NRDE-2, necessary for RNA interference, domain containing (Nrde2), Rattus norvegicus

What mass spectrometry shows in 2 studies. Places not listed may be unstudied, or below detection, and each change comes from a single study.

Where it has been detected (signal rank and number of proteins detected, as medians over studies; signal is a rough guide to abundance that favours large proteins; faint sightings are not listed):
INS-1E cells: #7000 of 10000 (1 study)

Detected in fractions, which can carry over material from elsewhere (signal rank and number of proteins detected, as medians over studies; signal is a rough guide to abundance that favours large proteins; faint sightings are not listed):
INS-1E cells, nucleus: #2700 of 9300 (1 study)

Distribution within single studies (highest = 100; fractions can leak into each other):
fractions of INS-1E cells: nucleus 100, membranes 15, whole 10, cytoplasm 3

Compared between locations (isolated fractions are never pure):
Rattus norvegicus INS-1E cells; nucleus vs total lysate: 8.4-fold higher (n=3)

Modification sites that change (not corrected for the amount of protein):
S66 and/or S69 phosphorylation (D3ZDR9): differentiated rat L6 myotubes; DNP vs untreated: 1.7-fold higher (n=4)
S66 and/or S69 phosphorylation (D3ZDR9): differentiated rat L6 myotubes; hyperosmotic stress vs untreated: 2.6-fold higher (n=3)